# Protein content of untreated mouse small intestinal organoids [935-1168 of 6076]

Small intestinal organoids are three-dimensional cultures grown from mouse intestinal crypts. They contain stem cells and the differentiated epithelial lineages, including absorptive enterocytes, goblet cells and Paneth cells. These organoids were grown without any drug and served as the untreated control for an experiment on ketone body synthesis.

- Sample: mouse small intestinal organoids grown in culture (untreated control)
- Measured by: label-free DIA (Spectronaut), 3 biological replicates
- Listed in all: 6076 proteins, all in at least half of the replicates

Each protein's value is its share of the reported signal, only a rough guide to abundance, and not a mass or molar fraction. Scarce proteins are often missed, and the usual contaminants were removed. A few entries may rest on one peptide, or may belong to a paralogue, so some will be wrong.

935. U2af1 [Q9D883]  0.02%
936. Cpne3 [Q8BT60]  0.02%
937. Tmed4 [Q8R1V4]  0.02%
938. Rsph3a/Rsph3b [Q3UFY4]  0.02%
939. Asah1 [Q9WV54]  0.02%
940. Atxn2 [O70305]  0.02%
941. Ugp2 [Q91ZJ5]  0.02%
942. Ctsc [P97821]  0.02%
943. Galnt7 [Q80VA0]  0.02%
944. Psmd13 [Q9WVJ2]  0.02%
945. Lima1 [Q9ERG0]  0.02%
946. Mcm4 [P49717]  0.02%
947. Hp1bp3 [Q3TEA8]  0.02%
948. Ctsa [P16675]  0.02%
949. Skp1 [Q9WTX5]  0.02%
950. Pdcd6ip [Q9WU78]  0.02%
951. Dctn2 [Q99KJ8]  0.02%
952. Cpt2 [P52825]  0.02%
953. Ndufc2 [Q9CQ54]  0.02%
954. Rab5c [P35278]  0.02%
955. Parp2 [O88554]  0.02%
956. Eif3k [Q9DBZ5]  0.02%
957. Maob [Q8BW75]  0.02%
958. Myo1d [Q5SYD0]  0.02%
959. Uba2 [Q9Z1F9]  0.02%
960. Sec61a1 [P61620]  0.02%
961. Uso1 [Q9Z1Z0]  0.02%
962. Cers6 [Q8C172]  0.02%
963. Ssrp1 [Q08943]  0.02%
964. Nsfl1c [Q9CZ44]  0.02%
965. Ap2s1 [P62743]  0.02%
966. Mpp1 [P70290]  0.02%
967. Arpc5 [Q9CPW4]  0.02%
968. Faah [O08914]  0.02%
969. Gvin1 [Q80SU7]  0.02%
970. Upf1 [Q9EPU0]  0.02%
971. Eif2a [Q8BJW6]  0.02%
972. Uggt1 [Q6P5E4]  0.019%
973. Chd4 [Q6PDQ2]  0.019%
974. Ywhag [P61982]  0.019%
975. Ddx17 [Q501J6]  0.019%
976. Dclk1 [Q9JLM8]  0.019%
977. Bcat2 [O35855]  0.019%
978. Farsb [Q9WUA2]  0.019%
979. Txndc12 [Q9CQU0]  0.019%
980. Calu [O35887]  0.019%
981. Iap [P24822]  0.019%
982. Pde10a [Q8CA95]  0.019%
983. Acot1 [O55137]  0.019%
984. Papss2 [O88428]  0.019%
985. Iars2 [Q8BIJ6]  0.019%
986. Nqo1 [Q64669]  0.019%
987. Acad11 [Q80XL6]  0.019%
988. Mapre1 [Q61166]  0.019%
989. Dpp3 [Q99KK7]  0.019%
990. Cyp2c29 [Q64458]  0.019%
991. Ist1 [Q9CX00]  0.019%
992. Ndufb6 [Q3UIU2]  0.019%
993. Tcea1 [P10711]  0.019%
994. Hmgcs1 [Q8JZK9]  0.019%
995. Gpd1l [Q3ULJ0]  0.019%
996. Api5 [O35841]  0.019%
997. Dkc1 [Q9ESX5]  0.019%
998. Cdc37 [Q61081]  0.019%
999. Larp1 [Q6ZQ58]  0.019%
1000. Dnmt1 [P13864]  0.019%
1001. Sult1b1 [Q9QWG7]  0.019%
1002. Pgrmc2 [Q80UU9]  0.019%
1003. Naxe [Q8K4Z3]  0.019%
1004. Apoo [Q9DCZ4]  0.019%
1005. Mogat2 [Q80W94]  0.019%
1006. Cars1 [Q9ER72]  0.019%
1007. Jup [Q02257]  0.019%
1008. Jpt1 [P97825]  0.019%
1009. Pmpcb [Q9CXT8]  0.019%
1010. Zg16 [Q8K0C5]  0.019%
1011. Ppp1cc [P63087]  0.019%
1012. Eci1 [P42125]  0.019%
1013. Cluh [Q5SW19]  0.019%
1014. Cab39 [Q06138]  0.019%
1015. Myo1a [O88329]  0.019%
1016. Rwdd2b [Q99M03]  0.019%
1017. Lsm3 [P62311]  0.018%
1018. Ebp [P70245]  0.018%
1019. Pdcd4 [Q61823]  0.018%
1020. Luc7l2 [Q7TNC4]  0.018%
1021. Mrps27 [Q8BK72]  0.018%
1022. Tomm40 [Q9QYA2]  0.018%
1023. Cbx3 [P23198]  0.018%
1024. Col4a2 [P08122]  0.018%
1025. Caprin1 [Q60865]  0.018%
1026. Ndufa6 [Q9CQZ5]  0.018%
1027. Chchd3 [Q9CRB9]  0.018%
1028. Pdxdc1 [Q99K01]  0.018%
1029. Pdlim1 [O70400]  0.018%
1030. Gps1 [Q99LD4]  0.018%
1031. Ppa2 [Q91VM9]  0.018%
1032. Clspn [Q80YR7]  0.018%
1033. Bpnt1 [Q9Z0S1]  0.018%
1034. Npr2 [Q6VVW5]  0.018%
1035. Qsox1 [Q8BND5]  0.018%
1036. Epb41l3 [Q9WV92]  0.018%
1037. Timm50 [Q9D880]  0.018%
1038. Rab10 [P61027]  0.018%
1039. Alg5 [Q9DB25]  0.018%
1040. Calml4 [Q91WQ9]  0.018%
1041. Rab2a [P53994]  0.018%
1042. Ester hydrolase C11orf54 homolog (Q91V76)  0.018%
1043. Ddx1 [Q91VR5]  0.018%
1044. Smurf1 [Q9CUN6]  0.018%
1045. Psmd3 [P14685]  0.018%
1046. Sae1 [Q9R1T2]  0.018%
1047. Acp1 [Q9D358]  0.018%
1048. Hic2 [Q9JLZ6]  0.018%
1049. Cenpv [Q9CXS4]  0.018%
1050. Fads2 [Q9Z0R9]  0.018%
1051. Serpinb6 [Q60854]  0.018%
1052. Mapk3 [Q63844]  0.018%
1053. Smu1 [Q3UKJ7]  0.018%
1054. Add1 [Q9QYC0]  0.018%
1055. Tmed9 [Q99KF1]  0.018%
1056. Arf5 [P84084]  0.018%
1057. Ssr4 [Q62186]  0.018%
1058. Myg1 [Q9JK81]  0.018%
1059. Pdha1 [P35486]  0.018%
1060. Nog [P97466]  0.018%
1061. Bysl [O54825]  0.018%
1062. Cbr3 [Q8K354]  0.018%
1063. Pkp3 [Q9QY23]  0.018%
1064. Eif3l [Q8QZY1]  0.018%
1065. Acaa1a [Q921H8]  0.018%
1066. Erap1 [Q9EQH2]  0.018%
1067. Gmppb [Q8BTZ7]  0.018%
1068. Tomm70 [Q9CZW5]  0.018%
1069. Psmd6 [Q99JI4]  0.018%
1070. Rpl22l1 [Q9D7S7]  0.018%
1071. Prpf40a [Q9R1C7]  0.018%
1072. Prpf31 [Q8CCF0]  0.018%
1073. Ddx42 [Q810A7]  0.018%
1074. Elob [P62869]  0.018%
1075. Acy1 [Q99JW2]  0.018%
1076. Sec61g [P60060]  0.017%
1077. Flna [Q8BTM8]  0.017%
1078. Mlec [Q6ZQI3]  0.017%
1079. Hmgb3 [O54879]  0.017%
1080. Eif3i [Q9QZD9]  0.017%
1081. Xpnpep1 [Q6P1B1]  0.017%
1082. Gstt2 [Q61133]  0.017%
1083. Mrpl38 [Q8K2M0]  0.017%
1084. Nudc [O35685]  0.017%
1085. Tomm5 [B1AXP6]  0.017%
1086. Nup93 [Q8BJ71]  0.017%
1087. Nedd8 [P29595]  0.017%
1088. Ddx46 [Q569Z5]  0.017%
1089. Vma21 [Q78T54]  0.017%
1090. Atad1 [Q9D5T0]  0.017%
1091. Dync1li1 [Q8R1Q8]  0.017%
1092. Ndufv2 [Q9D6J6]  0.017%
1093. Cpox [P36552]  0.017%
1094. Eif4g2 [Q62448]  0.017%
1095. Tra2b [P62996]  0.017%
1096. Glb1 [P23780]  0.017%
1097. Eps8l2 [Q99K30]  0.017%
1098. Snx9 [Q91VH2]  0.017%
1099. Letm1 [Q9Z2I0]  0.017%
1100. Pdxk [Q8K183]  0.017%
1101. Rangap1 [P46061]  0.017%
1102. Glrx5 [Q80Y14]  0.017%
1103. Prpsap1 [Q9D0M1]  0.017%
1104. Lad1 [P57016]  0.017%
1105. Psmb7 [P70195]  0.017%
1106. Preb [Q9WUQ2]  0.017%
1107. Rsl1d1 [Q8BVY0]  0.017%
1108. Csnk2a2 [O54833]  0.017%
1109. Ube2e3/Ube2e2 [P52483]  0.017%
1110. Pabpn1 [Q8CCS6]  0.017%
1111. Ephx2 [P34914]  0.017%
1112. Rpl10 [Q6ZWV3]  0.017%
1113. Pdcd5 [P56812]  0.017%
1114. Cap1 [P40124]  0.017%
1115. Cyp2s1 [Q9DBX6]  0.017%
1116. Snx4 [Q91YJ2]  0.017%
1117. Ppil1 [Q9D0W5]  0.017%
1118. Mrps23 [Q8VE22]  0.017%
1119. Fis1 [Q9CQ92]  0.017%
1120. Ugt1a6 [Q64435]  0.017%
1121. Safb [D3YXK2]  0.017%
1122. Rac1 [P63001]  0.017%
1123. Itga6 [Q61739]  0.017%
1124. Ap2b1 [Q9DBG3]  0.017%
1125. Acin1 [Q9JIX8]  0.017%
1126. Pfdn2 [O70591]  0.017%
1127. Cnn3 [Q9DAW9]  0.017%
1128. Gart [Q64737]  0.016%
1129. Gcdh [Q60759]  0.016%
1130. Lypla1 [P97823]  0.016%
1131. Surf4 [Q64310]  0.016%
1132. Acot13 [Q9CQR4]  0.016%
1133. Timm44 [O35857]  0.016%
1134. Adam1a/Adam1b [Q60813]  0.016%
1135. Gng12 [Q9DAS9]  0.016%
1136. Eps8l3 [Q91WL0]  0.016%
1137. Ndufa12 [Q7TMF3]  0.016%
1138. Reg4 [Q9D8G5]  0.016%
1139. Galnt5 [Q8C102]  0.016%
1140. Ndufb5 [Q9CQH3]  0.016%
1141. Mtrex [Q9CZU3]  0.016%
1142. Dgat1 [Q9Z2A7]  0.016%
1143. Psmc2 [P46471]  0.016%
1144. Tgm2 [P21981]  0.016%
1145. Ncstn [P57716]  0.016%
1146. Mrpl22 [Q8BU88]  0.016%
1147. Gdpd1 [Q9CRY7]  0.016%
1148. Psmd1 [Q3TXS7]  0.016%
1149. Nherf2 [Q9JHL1]  0.016%, found in 2 of 3
1150. Mtpn [P62774]  0.016%
1151. Ccdc3 [Q9D6Y1]  0.016%
1152. S100a6 [P14069]  0.016%
1153. Eif2s3x [Q9Z0N1]  0.016%
1154. Lman2 [Q9DBH5]  0.016%
1155. FAM120A [Q6A0A9]  0.016%
1156. Lmnb2 [P21619]  0.016%
1157. Eif3g [Q9Z1D1]  0.016%
1158. Vps29 [Q9QZ88]  0.016%
1159. Sec11a [Q9R0P6]  0.016%
1160. Acss2 [Q9QXG4]  0.016%
1161. Vcl [Q64727]  0.016%
1162. Parp1 [P11103]  0.016%
1163. Nucb1 [Q02819]  0.016%
1164. Dtymk [P97930]  0.016%
1165. Ier3ip1 [Q9CR20]  0.016%
1166. Gstm5 [P48774]  0.016%
1167. Tmed2 [Q9R0Q3]  0.016%
1168. Ola1 [Q9CZ30]  0.016%